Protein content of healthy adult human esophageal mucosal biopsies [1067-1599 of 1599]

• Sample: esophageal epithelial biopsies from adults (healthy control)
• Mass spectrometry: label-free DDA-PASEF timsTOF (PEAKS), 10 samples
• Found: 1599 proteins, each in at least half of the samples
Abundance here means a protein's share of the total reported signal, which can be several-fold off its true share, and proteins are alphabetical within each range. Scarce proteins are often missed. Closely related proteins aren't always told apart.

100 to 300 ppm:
ADH5; ARL1; ATP10A; ATP1B3; ATP4A; AZGP1; C4BPA; C6; CCDC6; CDCP1; CDH3; CHCHD3; COL1A1; COPE; CORO1A; CRYAB; CSTA; CYRIB; DDX21; DDX42; DEK; DNAJC9; DRG1; ETFDH; FAF2; FLNC; GDI1.
GLG1; GOLGA4; GRID2IP; GSS; HDAC1; HMCN1; IDE; INPP1; ITGA6; KLK10; KRT76; LAMB2; LRBA; MANF; MCCC2; MPP7; MTA2; NAP1L1; NDUFA10; NF2; NIBAN1; NNT; OPA1; OXSR1; PABPN1; PAK2; PDCD6.
PEPD; PLP2; PPP1CB; PRDX3; PRG3; PSMD6; PSME3; PTBP1; PTPRF; RAB1A; RAB27A; RAB5B; RANBP9; RER1; RHOG; RMDN1; SAMD9; SEPTIN9; SLC25A3; SLC3A2; SMC1A; SMNDC1; SPTLC1; SRGAP3; STAU1; STK31; STRAP.
STRN; STT3B; SYPL1; TCERG1; TGM2; TNFAIP6; TPD52L1; TPRG1; TRIP10; TXNDC17; VTN; YARS1.

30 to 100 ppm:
A1BG; ABCE1; ABCF3; ACAA2; ACAD9; ACOT11; ACOT12; ACSL3; ACTR1A.
ADD3; ADSS2; AFDN; AFG3L2; AGPS; AGR2; AHSA1; AHSG; AIFM1.
AIMP1; AIMP2; AKAP9; ALAD; ALDH1A3; ALDH6A1; AMBP; ANK3; ANKRD11.
ANP32A; AOC3; AP1M2; AP3D1; APCS; APOD; ARHGAP4; ARHGDIB; ARHGEF5.
ARL6IP5; ARPC3; ARPC5; ARPC5L; ASPH; ASS1; ATG3; ATL3; ATP2B4.
ATP5MF; ATP5MG; ATP6V0D1; ATP6V1E1; BGN; BLMH; BSG; BUB3; C1R.
C9; CA2; CACYBP; CAD; CALML5; CARM1; CAV1; CAVIN1; CBX3.
CD109; CD59; CD74; CD82; CDA; CDC42; CDK1; CDK5RAP3; CES4A.
CFAP53; CHMP4B; CIRBP; CIT; CLCA2; CLPP; CLTB; CMPK1; COMT.
COPS3; COPZ1; CORO1B; COX5A; COX5B; CPPED1; CPSF6; CPSF7; CRAT.
CRYBG2; CTNNA2; CTSA; CTSC; CUL1; CYB5A; CYB5B; CYB5R1; CYB5R3.
CYBB; CYC1; CYCS; CYP11B2; CYP51A1; CYSRT1; DAD1; DAZAP1; DCD.
DDX39B; DDX3Y; DDX6; DIS3; DMKN; DNAJA1; DNAJA2; DNAJB11; DNAJC11.
DOCK8-AS1; DPM1; DPT; DYNC1LI1; EFHD2; EFL1; EHD2; EHD3; EIF2A.
EIF3G; EIF3H; EIF4A2; EIF4E; EIF4G2; ELAVL1; ENDOD1; EPHA2; EPS15.
EPS15L1; ERAP2; ERLIN2; EXOC5; FAM114A1; FAM98B; FBL; FDPS; FGFBP1.
FHL1; FKBP8; FUCA1; FUT1; GALNT7; GARS1; GC; GFM1; GFPT1.
GGCT; GMPS; GNAS; GNB1; GNPDA1; GORASP2; GPD1L; GPT2; GPX1.
GPX4; GRID1; HADH; HEBP2; HECTD1; HK3; HLA-A; HM13; HSPE1.
IFIT3; IGBP1; IGF2R; IGHA2; IGHG3; IGHV4-34; IGKV3-20; IL18; ILK.
ITGAM; ITGB4; ITPKC; KCTD12; KEAP1; KIAA1217; KRT12; KRT71; KRT73.
LAMB1; LAMB3; LONP1; LRRC47; LRRC59; LRRIQ1; LYZ; MAPRE1; MARCKS.
MAST3; MCM3; MCM4; ME1; MGLL; MGST1; MPO; MRPS27; MTDH.
MUC4; MX1; MYBPC1; MYH13; MYH3; MYH7B; MYL9; MYO7A; NAP1L4.
NCBP1; NDUFA5; NDUFB10; NDUFB5; NDUFB9; NDUFS3; NDUFS5; NDUFS7; NDUFS8.
NDUFV1; NEB; NEDD8; NID1; NIPSNAP1; NLRP2; NLRX1; NME1; NMT1.
NSDHL; NUDT21; NUDT5; NUP210; NUP50; NUP98; NYNRIN; OCIAD1; OGDH.
ORM2; OSBP; OSBPL10; PABPC4; PACSIN2; PARVA; PBDC1; PCCA; PCDHB10.
PCK2; PCMT1; PDCD5; PEF1; PGK2; PGLS; PLCB3; PLCD1; PMM2.
PON1; POSTN; PPID; PPP2R5A; PPP4C; PRELP; PRPF19; PRPF40A; PRPF8.
PSAP; PSMA2; PSMA3; PSMA5; PSMB8; PSMC4; PSMD14; PSMD7; PUF60.
PYCARD; RAB11FIP1; RAB13; RAB21; RAB22A; RAB3D; RAB9A; RALY; RAP1A.
RBBP4; RBM39; RCC1; RCC2; RCN1; REV3L; RNPS1; ROCK2; RPL15.
RPL21; RPLP1; RPRD1B; RPS26; RPS5; RRM1; RUNDC3A; SAMM50; SARNP.
SCP2; SEC13; SEC23B; SEC24C; SEC31A; SELENBP1; SERPINB8; SERPINH1; SH3BGRL2.
SH3BGRL3; SH3BP1; SH3GLB1; SH3GLB2; SLC25A11; SMARCA5; SMC4; SMTN; SNAP23.
SNRNP70; SNRPA1; SNRPD1; SNRPE; SNU13; SNX5; SNX6; SOD2; SON.
SPCS2; SRGAP1; SRSF3; SRSF5; SRSF6; SRSF9; SSH3; SSR1; SSR4.
STAP2; STIM1; STK39; STMN1; STOM; STOML2; STX12; STX7; SUCLA2.
SUCLG1; SYMPK; SYNPO2; SYTL1; TACC2; TAF15; TIMM44; TMED2; TMED9.
TMEM33; TMX1; TMX2; TOLLIP; TOMM70; TOP2A; TPM1; TRIM25; TRIOBP.
TRRAP; TTF2; TTR; TWF1; TXNL1; U2SURP; UAP1; UBA3; UBAP2L.
UBE2I; UBE2M; UBR4; UGT1A7; USP14; USP47; VBP1; WDR44; WWC1.
YBX1; YBX3; ZC3H15; ZG16B; ZNF207; ZRANB2.

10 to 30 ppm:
ACADS; ADAM10; AHCYL1; APPL1; ARHGEF10L; BDH1; CHP1; COPS2; CORO1C; CPNE1; CSNK2A1; DLG1; DOCK9; DUSP3; FNTA; GCA; GRHPR; GSTT1; HLA-DRA; IGHG4; KIF4A; LAMA3; LMOD1; LUC7L3; NAA50.
NDUFB3; PCCB; PPM1G; PPP3CC; PRRC1; PSAT1; RAB5C; SART3; SCAMP3; SDR16C5; SFXN1; SNX3; TARDBP; TIGD1; TMPO; TMX3; TOR1AIP1; TSFM; U2AF2; UBA7; UBE2N; YLPM1.